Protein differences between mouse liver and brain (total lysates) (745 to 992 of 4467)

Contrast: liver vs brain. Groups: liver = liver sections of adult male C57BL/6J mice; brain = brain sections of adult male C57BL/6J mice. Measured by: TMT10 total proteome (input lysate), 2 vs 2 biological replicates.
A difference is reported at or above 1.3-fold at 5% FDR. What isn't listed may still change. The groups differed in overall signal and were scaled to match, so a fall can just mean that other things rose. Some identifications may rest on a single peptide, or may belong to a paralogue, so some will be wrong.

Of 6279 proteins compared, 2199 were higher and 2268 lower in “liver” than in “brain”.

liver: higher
Abcc3 Canalicular multispecific organic anion transporter 2; 5.6×, 2/2 agree, q=1e-05
Cyb5r3 NADH-cytochrome b5 reductase 3; 5.6×, 2/2 agree, q=5e-06
Pbld1 Phenazine biosynthesis-like domain-containing protein 2; 5.6×, 2/2 agree, q=1e-05
Ugt1a5 UDP-glucuronosyltransferase; 5.6×, 2/2 agree, q=1e-05
Btd Biotinidase; 5.6×, 2/2 agree, q=7e-05
Vmn2r105 Protein Vmn2r105; 5.5×, 2/2 agree, q=4e-05
Rps25 Small ribosomal subunit protein eS25; 5.5×, 2/2 agree, q=3e-05
Man2a1 Alpha-mannosidase 2; 5.5×, 2/2 agree, q=3e-05
Pdia4 Protein disulfide-isomerase A4; 5.5×, 2/2 agree, q=4e-06
Itga5 Integrin alpha-5; 5.5×, 2/2 agree, q=4e-05
Slc26a1 Sulfate anion transporter 1; 5.5×, 2/2 agree, q=4e-06
Lrrc59 Leucine-rich repeat-containing protein 59; 5.5×, 2/2 agree, q=1e-05
Sec11a Signal peptidase complex catalytic subunit SEC11; 5.5×, 2/2 agree, q=2e-05
Sar1a Small COPII coat GTPase SAR1A; 5.5×, 2/2 agree, q=8e-05
Hm13 Signal peptide peptidase; 5.4×, 2/2 agree, q=8e-06
Afmid Kynurenine formamidase; 5.4×, 2/2 agree, q=1e-05
Pfkfb1 6-phosphofructo-2-kinase/fructose-2,6-bisphosphatase 1; 5.4×, 2/2 agree, q=2e-05
Reep6 Receptor expression-enhancing protein 6; 5.4×, 2/2 agree, q=6e-06
H2-K1 H-2 class I histocompatibility antigen, K-K alpha chain; 5.4×, 2/2 agree, q=1e-05
Afg3l1 Mitochondrial inner membrane m-AAA protease component AFG3L1; 5.4×, 2/2 agree, q=3e-05
Spcs3 Signal peptidase complex subunit 3; 5.4×, 2/2 agree, q=8e-05
Cyp3a44 Cytochrome P450, CYP3A; 5.4×, 2/2 agree, q=8e-05
Proc Vitamin K-dependent protein C; 5.4×, 2/2 agree, q=7e-05
Selenop Selenoprotein P; 5.4×, 2/2 agree, q=3e-05
Gjb1 Gap junction beta-1 protein; 5.4×, 2/2 agree, q=4e-06
Sec61a1 Protein transport protein Sec61 subunit alpha isoform 1; 5.3×, 2/2 agree, q=5e-06
Rpl14 Large ribosomal subunit protein eL14; 5.3×, 2/2 agree, q=4e-06
Msra Mitochondrial peptide methionine sulfoxide reductase; 5.3×, 2/2 agree, q=1e-05
Xylb Xylulose kinase; 5.3×, 2/2 agree, q=5e-06
Prodh2 Hydroxyproline dehydrogenase; 5.3×, 2/2 agree, q=4e-05
Psme2 Proteasome activator complex subunit 2; 5.3×, 2/2 agree, q=4e-06
Gimap4 GTPase IMAP family member 4; 5.3×, 2/2 agree, q=7e-06
Cpq Carboxypeptidase Q; 5.3×, 2/2 agree, q=2e-05
Agxt2 Alanine--glyoxylate aminotransferase 2, mitochondrial; 5.3×, 2/2 agree, q=5e-06
Fcn1 Ficolin-1; 5.3×, 2/2 agree, q=7e-05
Idh1 Isocitrate dehydrogenase [NADP] cytoplasmic; 5.2×, 2/2 agree, q=9e-06
Cers2 Ceramide synthase 2; 5.2×, 2/2 agree, q=9e-06
Slc27a2 Long-chain fatty acid transport protein 2; 5.2×, 2/2 agree, q=4e-06
Lcp1 Plastin-2; 5.2×, 2/2 agree, q=5e-06
Ppib Peptidyl-prolyl cis-trans isomerase B; 5.1×, 2/2 agree, q=5e-06
Rpl13 Large ribosomal subunit protein eL13; 5.1×, 2/2 agree, q=1e-05
Rps9 40S ribosomal protein S9; 5.1×, 2/2 agree, q=2e-05
Creld2 Protein disulfide isomerase Creld2; 5.1×, 2/2 agree, q=7e-06
Cyp2ab1 Protein Cyp2ab1; 5.1×, 2/2 agree, q=2e-05
Dhrs3 Dehydrogenase/reductase (SDR family) member 3, isoform CRA_a; 5.1×, 2/2 agree, q=9e-05
E9QAZ2 Ribosomal protein L15; 5.1×, 2/2 agree, q=2e-05
Icam1 Intercellular adhesion molecule 1; 5.1×, 2/2 agree, q=0.0001
Acbd5 Acyl-CoA-binding domain-containing protein 5; 5.1×, 2/2 agree, q=6e-06
Rpl37 Large ribosomal subunit protein eL37; 5.1×, 2/2 agree, q=3e-05
Tst Thiosulfate sulfurtransferase; 5.1×, 2/2 agree, q=8e-06
Clec4g C-type lectin domain family 4 member G; 5.1×, 2/2 agree, q=1e-05
Selenbp1 Methanethiol oxidase; 5×, 2/2 agree, q=2e-05
Rab17 Ras-related protein Rab-17; 5×, 2/2 agree, q=0.0003
Rps6 Small ribosomal subunit protein eS6; 5×, 2/2 agree, q=9e-06
Rhod Ras homolog gene family, member D, isoform CRA_b; 5×, 2/2 agree, q=0.0004
Aldh2 Aldehyde dehydrogenase, mitochondrial; 5×, 2/2 agree, q=1e-05
Parp9 Protein mono-ADP-ribosyltransferase PARP9; 5×, 2/2 agree, q=1e-05
Aco1 Cytoplasmic aconitate hydratase; 5×, 2/2 agree, q=2e-05
Gldc Glycine dehydrogenase (decarboxylating), mitochondrial; 5×, 2/2 agree, q=4e-06
Egfr Epidermal growth factor receptor; 5×, 2/2 agree, q=9e-06
Tep1 Telomerase protein component 1; 5×, 2/2 agree, q=0.0004
Sar1b GTP-binding protein SAR1b; 5×, 2/2 agree, q=1e-05
Slc35a3 UDP-N-acetylglucosamine transporter; 5×, 2/2 agree, q=5e-06
Ak2 Adenylate kinase 2, mitochondrial; 5×, 2/2 agree, q=8e-06
Rpl19 Ribosomal protein L19; 4.9×, 2/2 agree, q=2e-05
Dnajc1 DnaJ homolog subfamily C member 1; 4.9×, 2/2 agree, q=2e-05
Ttc39c RIKEN cDNA 2810439F02; 4.9×, 2/2 agree, q=1e-05
Rpl4 60S ribosomal protein L4; 4.9×, 2/2 agree, q=1e-05
Ddost Dolichyl-diphosphooligosaccharide--protein glycosyltransferase 48 kDa subunit; 4.9×, 2/2 agree, q=4e-06
Aldh7a1 Alpha-aminoadipic semialdehyde dehydrogenase; 4.9×, 2/2 agree, q=7e-06
Aldh4a1 Delta-1-pyrroline-5-carboxylate dehydrogenase, mitochondrial; 4.9×, 2/2 agree, q=1e-05
Gcat 2-amino-3-ketobutyrate coenzyme A ligase, mitochondrial; 4.9×, 2/2 agree, q=3e-05
Aox1 Aldehyde oxidase 1; 4.9×, 2/2 agree, q=1e-05
Lactb2 Endoribonuclease LACTB2; 4.9×, 2/2 agree, q=1e-05
F5 Coagulation factor V; 4.9×, 2/2 agree, q=7e-05
Cyb5a Cytochrome b-5, isoform CRA_a; 4.9×, 2/2 agree, q=6e-05
Mthfd1 C-1-tetrahydrofolate synthase, cytoplasmic; 4.9×, 2/2 agree, q=9e-06
Kyat3 Kynurenine--oxoglutarate transaminase 3; 4.9×, 2/2 agree, q=5e-06
Arhgap42 Rho GTPase-activating protein 42; 4.9×, 2/2 agree, q=0.0001
Yif1a Protein YIF1A; 4.9×, 2/2 agree, q=9e-05
A0A140T8K6 60S ribosomal protein L36; 4.9×, 2/2 agree, q=3e-05
Rpl13a Large ribosomal subunit protein uL13; 4.9×, 2/2 agree, q=1e-05
Anxa4 Annexin A4; 4.9×, 2/2 agree, q=5e-06
Acad11 Acyl-CoA dehydrogenase family member 11; 4.8×, 2/2 agree, q=2e-05
Bmp3 Bone morphogenetic protein 3; 4.8×, 2/2 agree, q=9e-06
F9 Coagulation factor IX; 4.8×, 2/2 agree, q=5e-05
Gpam Glycerol-3-phosphate acyltransferase 1, mitochondrial; 4.8×, 2/2 agree, q=7e-06
Dcn Decorin; 4.8×, 2/2 agree, q=1e-05
Sec24d Protein Sec24d; 4.8×, 2/2 agree, q=5e-06
Hsd17b4 Peroxisomal multifunctional enzyme type 2; 4.8×, 2/2 agree, q=9e-06
Adh5 Alcohol dehydrogenase class-3; 4.8×, 2/2 agree, q=1e-05
Suox Sulfite oxidase, mitochondrial; 4.8×, 2/2 agree, q=1e-05
Cd68 Macrosialin; 4.8×, 2/2 agree, q=0.0001
Trim25 E3 ubiquitin/ISG15 ligase TRIM25; 4.8×, 2/2 agree, q=5e-06
Vma22 Vacuolar ATPase assembly protein VMA22; 4.8×, 2/2 agree, q=1e-05
Mettl26 Methyltransferase-like 26; 4.8×, 2/2 agree, q=2e-05
Abcg5 ATP-binding cassette sub-family G member 5; 4.7×, 2/2 agree, q=0.0003
Ssr4 Signal sequence receptor, delta, isoform CRA_b; 4.7×, 2/2 agree, q=6e-06
Kif13b Protein Kif13b; 4.7×, 2/2 agree, q=6e-06
Cyp2c67 Cytochrome P450, family 2, subfamily c, polypeptide 67; 4.7×, 2/2 agree, q=5e-05
Nit2 Omega-amidase NIT2; 4.7×, 2/2 agree, q=8e-06
Gc Vitamin D-binding protein; 4.7×, 2/2 agree, q=2e-05
Hmgn5 High mobility group nucleosome-binding domain-containing protein 5; 4.7×, 2/2 agree, q=9e-06
Shmt2 Serine hydroxymethyltransferase, mitochondrial; 4.6×, 2/2 agree, q=9e-06
Sult1d1 Sulfotransferase 1 family member D1; 4.6×, 2/2 agree, q=1e-05
Casp8 Caspase-8; 4.6×, 2/2 agree, q=2e-05
2200002D01Rik RIKEN cDNA 2200002D01 gene; 4.6×, 2/2 agree, q=0.0004
Tars1 Threonine--tRNA ligase 1, cytoplasmic; 4.6×, 2/2 agree, q=7e-06
Coq8a Atypical kinase COQ8A, mitochondrial; 4.6×, 2/2 agree, q=2e-05
Fads2 Acyl-CoA 6-desaturase; 4.6×, 2/2 agree, q=6e-06
Ece1 Endothelin-converting enzyme 1; 4.6×, 2/2 agree, q=1e-05
Suclg2 Succinate--CoA ligase [GDP-forming] subunit beta, mitochondrial; 4.6×, 2/2 agree, q=8e-06
Ssr1 Translocon-associated protein subunit alpha; 4.6×, 2/2 agree, q=1e-05
Mthfs 5-formyltetrahydrofolate cyclo-ligase; 4.6×, 2/2 agree, q=0.0002
Shpk Sedoheptulokinase; 4.6×, 2/2 agree, q=0.002
Msr1 Macrophage scavenger receptor types I and II; 4.6×, 2/2 agree, q=2e-05
Scly Selenocysteine lyase; 4.6×, 2/2 agree, q=8e-06
Tmem208 Transmembrane protein 208; 4.5×, 2/2 agree, q=2e-05
Sqle Squalene monooxygenase; 4.5×, 2/2 agree, q=0.0006
Prox1 Prospero homeobox protein 1; 4.5×, 2/2 agree, q=3e-05
Rps24 Small ribosomal subunit protein eS24; 4.5×, 2/2 agree, q=2e-05
Me1 NADP-dependent malic enzyme; 4.5×, 2/2 agree, q=0.0003
Gne Bifunctional UDP-N-acetylglucosamine 2-epimerase/N-acetylmannosamine kinase; 4.5×, 2/2 agree, q=5e-06
Pdia5 Protein disulfide-isomerase A5; 4.5×, 2/2 agree, q=5e-06

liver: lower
Plxna4 Plexin-A4; 6.7×, 2/2 agree, q=4e-06
RO60 RNA-binding protein Ro60; 6.7×, 2/2 agree, q=8e-05
Ttyh1 Protein tweety homolog 1; 6.7×, 2/2 agree, q=8e-06
Snph Syntaphilin; 6.7×, 2/2 agree, q=9e-06
Cap2 Adenylyl cyclase-associated protein 2; 6.7×, 2/2 agree, q=9e-06
Sphkap A-kinase anchor protein SPHKAP; 6.7×, 2/2 agree, q=0.0002
Pde4b Phosphodiesterase; 6.7×, 2/2 agree, q=1e-05
Mras Ras-related protein M-Ras; 6.7×, 2/2 agree, q=5e-06
Scn2b Sodium channel beta2 subunit; 6.7×, 2/2 agree, q=9e-06
Cmtm5 CKLF-like MARVEL transmembrane domain-containing protein 5; 6.7×, 2/2 agree, q=3e-05
Adap1 Protein Adap1; 6.6×, 2/2 agree, q=2e-05
Tnik Tnik protein; 6.6×, 2/2 agree, q=4e-06
Ncam2 Neural cell adhesion molecule 2; 6.6×, 2/2 agree, q=1e-05
Pam Peptidyl-glycine alpha-amidating monooxygenase; 6.6×, 2/2 agree, q=5e-06
Dlgap4 Disks large-associated protein 4; 6.6×, 2/2 agree, q=1e-05
Camk2b Calcium/calmodulin-dependent protein kinase type II subunit beta; 6.6×, 2/2 agree, q=8e-06
Adam22 Disintegrin and metalloproteinase domain-containing protein 22; 6.6×, 2/2 agree, q=4e-06
L1cam Neural cell adhesion molecule L1; 6.6×, 2/2 agree, q=3e-06
Trim9 E3 ubiquitin-protein ligase TRIM9; 6.6×, 2/2 agree, q=8e-06
Atp8a1 Phospholipid-transporting ATPase IA; 6.6×, 2/2 agree, q=3e-06
Rab15 Ras-related protein Rab-15; 6.6×, 2/2 agree, q=2e-05
Tppp3 Tubulin polymerization-promoting protein family member 3; 6.6×, 2/2 agree, q=2e-05
Prkca Protein kinase C; 6.6×, 2/2 agree, q=4e-06
Nat8l N-acetylaspartate synthetase; 6.6×, 2/2 agree, q=0.005
Rap1gap2 Rap1 GTPase-activating protein 2; 6.5×, 2/2 agree, q=5e-06
Grin1 Glutamate receptor ionotropic, NMDA 1; 6.5×, 2/2 agree, q=6e-06
Atp6v1c1 V-type proton ATPase subunit C 1; 6.5×, 2/2 agree, q=4e-06
Astn1 Astrotactin-1; 6.5×, 2/2 agree, q=1e-05
Syn2 Synapsin-2; 6.5×, 2/2 agree, q=3e-06
Sh3glb2 Endophilin-B2; 6.5×, 2/2 agree, q=1e-05
Plxna1 Plexin-A1; 6.5×, 2/2 agree, q=5e-06
Gsk3a Glycogen synthase kinase-3 alpha; 6.5×, 2/2 agree, q=8e-06
Rubcn Run domain Beclin-1-interacting and cysteine-rich domain-containing protein; 6.5×, 2/2 agree, q=4e-05
Nova1 RNA-binding protein Nova-1; 6.5×, 2/2 agree, q=3e-05
Dmxl2 DmX-like protein 2; 6.4×, 2/2 agree, q=1e-05
Atp6v1f V-type proton ATPase subunit F; 6.4×, 2/2 agree, q=9e-05
Abca5 Cholesterol transporter ABCA5; 6.4×, 2/2 agree, q=9e-06
Sez6l Seizure 6-like protein; 6.4×, 2/2 agree, q=6e-05
6430548M08Rik Protein 6430548M08Rik; 6.4×, 2/2 agree, q=8e-06
Atp6v1e1 V-type proton ATPase subunit E 1; 6.4×, 2/2 agree, q=5e-06
Cdh13 Cadherin-13; 6.3×, 2/2 agree, q=3e-06
Gnaq Guanine nucleotide-binding protein G(q) subunit alpha; 6.3×, 2/2 agree, q=3e-06
Ablim2 Actin-binding LIM protein 2; 6.3×, 2/2 agree, q=1e-05
Slc44a1 Choline transporter-like protein 1; 6.3×, 2/2 agree, q=9e-06
Clstn1 Calsyntenin-1; 6.3×, 2/2 agree, q=0.0001
Pde1b Dual specificity calcium/calmodulin-dependent 3',5'-cyclic nucleotide phosphodiesterase 1B; 6.3×, 2/2 agree, q=2e-05
Gas7 Growth arrest-specific protein 7; 6.3×, 2/2 agree, q=0.0002
Rap1gds1 Rap1 GTPase-GDP dissociation stimulator 1; 6.3×, 2/2 agree, q=4e-06
Brsk2 Serine/threonine-protein kinase BRSK2; 6.3×, 2/2 agree, q=3e-06
Btbd8 BTB/POZ domain-containing protein 8; 6.3×, 2/2 agree, q=6e-06
Mapk10 Mitogen-activated protein kinase; 6.3×, 2/2 agree, q=1e-05
Nt5c3b 7-methylguanosine phosphate-specific 5'-nucleotidase; 6.2×, 2/2 agree, q=8e-05
Wasf1 Actin-binding protein WASF1; 6.2×, 2/2 agree, q=6e-06
Clta Clathrin light chain A; 6.2×, 2/2 agree, q=2e-05
Bsn Protein bassoon; 6.2×, 2/2 agree, q=3e-06
Hepacam Hepatocyte cell adhesion molecule; 6.2×, 2/2 agree, q=5e-05
Coro2b Coronin-2B; 6.2×, 2/2 agree, q=8e-06
Arhgef9 Rho guanine nucleotide exchange factor 9; 6.2×, 2/2 agree, q=6e-05
Slc25a36 Solute carrier family 25 member 36; 6.2×, 2/2 agree, q=0.0002
Cadps2 Calcium-dependent secretion activator 2; 6.2×, 2/2 agree, q=4e-06
Kcnd3 A-type voltage-gated potassium channel KCND3; 6.2×, 2/2 agree, q=0.0001
Iqsec3 IQ motif and SEC7 domain-containing protein 3; 6.2×, 2/2 agree, q=2e-05
Tmem65 Transmembrane protein 65; 6.1×, 2/2 agree, q=3e-05
Caskin1 Caskin-1; 6.1×, 2/2 agree, q=4e-06
Pdk3 Pdk3 protein; 6.1×, 2/2 agree, q=5e-06
Oxr1 Oxidation resistance protein 1; 6.1×, 2/2 agree, q=6e-06
Cit Citron Rho-interacting kinase; 6.1×, 2/2 agree, q=5e-06
Slc6a1 Sodium- and chloride-dependent GABA transporter 1; 6.1×, 2/2 agree, q=3e-06
Chl1 Neural cell adhesion molecule L1-like protein; 6.1×, 2/2 agree, q=4e-06
Gpr158 Metabotropic glycine receptor; 6.1×, 2/2 agree, q=4e-06
Dzank1 Double zinc ribbon and ankyrin repeat-containing protein 1; 6.1×, 2/2 agree, q=1e-05
Rapgef2 Rap guanine nucleotide exchange factor 2; 6.1×, 2/2 agree, q=6e-06
Dlgap2 Disks large-associated protein 2; 6.1×, 2/2 agree, q=1e-05
Nptn Neuroplastin; 6.1×, 2/2 agree, q=4e-06
Dagla Diacylglycerol lipase-alpha; 6×, 2/2 agree, q=8e-06
Septin4 Septin-4; 6×, 2/2 agree, q=4e-06
Kif5c Kinesin heavy chain isoform 5C; 6×, 2/2 agree, q=5e-06
Numbl Numb-like protein; 6×, 2/2 agree, q=3e-05
Fam169a Soluble lamin-associated protein of 75 kDa; 6×, 2/2 agree, q=0.0002
Stk39 STE20/SPS1-related proline-alanine-rich protein kinase; 6×, 2/2 agree, q=4e-06
Slc38a1 Sodium-coupled neutral amino acid symporter 1; 6×, 2/2 agree, q=3e-05
Celf2 CUGBP Elav-like family member 2; 6×, 2/2 agree, q=9e-05
Stmn1 Stathmin; 6×, 2/2 agree, q=2e-05
Map1lc3a Microtubule-associated protein 1 light chain 3 alpha; 6×, 2/2 agree, q=1e-05
Gnb4 Guanine nucleotide-binding protein subunit beta-4; 6×, 2/2 agree, q=2e-05
Prkce Protein kinase C epsilon type; 6×, 2/2 agree, q=2e-05
Tesc Calcineurin B homologous protein 3; 6×, 2/2 agree, q=3e-05
Trio Triple functional domain protein; 6×, 2/2 agree, q=3e-06
Trim36 E3 ubiquitin-protein ligase Trim36; 5.9×, 2/2 agree, q=0.0007
Mboat2 Membrane-bound glycerophospholipid O-acyltransferase 2; 5.9×, 2/2 agree, q=0.0004
Jph4 Junctophilin-4; 5.9×, 2/2 agree, q=3e-05
Fyn Tyrosine-protein kinase Fyn; 5.9×, 2/2 agree, q=1e-05
Plcb1 1-phosphatidylinositol 4,5-bisphosphate phosphodiesterase beta-1; 5.9×, 2/2 agree, q=1e-05
Gdap1 Ganglioside-induced differentiation-associated protein 1; 5.9×, 2/2 agree, q=2e-05
Ptprs Receptor-type tyrosine-protein phosphatase S; 5.9×, 2/2 agree, q=1e-05
Rgs20 Regulator of G-protein-signaling 20; 5.9×, 2/2 agree, q=2e-05
Dclk1 Serine/threonine-protein kinase DCLK1; 5.9×, 2/2 agree, q=4e-06
Atp1b2 Sodium/potassium-transporting ATPase subunit beta-2; 5.9×, 2/2 agree, q=1e-05
Adissp Protein 1700037H04Rik; 5.9×, 2/2 agree, q=2e-05
Sgtb Small glutamine-rich tetratricopeptide repeat-containing protein beta; 5.9×, 2/2 agree, q=0.0003
Tenm4 Teneurin-4; 5.9×, 2/2 agree, q=4e-06
Cd81 CD81 antigen; 5.8×, 2/2 agree, q=1e-05
Kras GTPase KRas; 5.8×, 2/2 agree, q=6e-06
Lrrc4b Leucine-rich repeat-containing protein 4B; 5.8×, 2/2 agree, q=0.0001
Slc25a18 Mitochondrial glutamate carrier 2; 5.8×, 2/2 agree, q=5e-06
Cadm4 Cell adhesion molecule 4; 5.8×, 2/2 agree, q=4e-05
Arhgap39 DNA segment, Chr 15, Wayne State University 169, expressed, isoform CRA_a; 5.8×, 2/2 agree, q=0.0009
Adam11 A disintegrin and metallopeptidase domain 11, isoform CRA_a; 5.8×, 2/2 agree, q=7e-06
Rab6b Ras-related protein Rab-6B; 5.8×, 2/2 agree, q=9e-06
Tom1l2 TOM1-like protein 2; 5.8×, 2/2 agree, q=0.0001
Agpat1 1-acyl-sn-glycerol-3-phosphate acyltransferase; 5.8×, 2/2 agree, q=0.0008
Myef2 Myelin expression factor 2; 5.8×, 2/2 agree, q=7e-06
Rap2a Ras-related protein Rap-2a; 5.7×, 2/2 agree, q=7e-05
Scn3b Sodium channel subunit beta-3; 5.7×, 2/2 agree, q=0.004
Inpp5a Inositol polyphosphate-5-phosphatase A; 5.7×, 2/2 agree, q=2e-05
Shank1 SH3 and multiple ankyrin repeat domains protein 1; 5.7×, 2/2 agree, q=4e-06
Kif2a Kinesin-like protein; 5.7×, 2/2 agree, q=3e-05
Hap1 Huntingtin-associated protein 1; 5.7×, 2/2 agree, q=0.0003
Pgbd5 PiggyBac transposable element-derived protein 5; 5.7×, 2/2 agree, q=1e-05
Atp6v1a V-type proton ATPase catalytic subunit A; 5.7×, 2/2 agree, q=4e-06
Cadm1 Cell adhesion molecule 1; 5.7×, 2/2 agree, q=3e-05
Mfsd6 Major facilitator superfamily domain-containing protein 6; 5.7×, 2/2 agree, q=3e-05
Unc13c Protein unc-13 homolog C; 5.7×, 2/2 agree, q=0.0001
Cda Cytidine deaminase; 5.7×, 2/2 agree, q=0.0001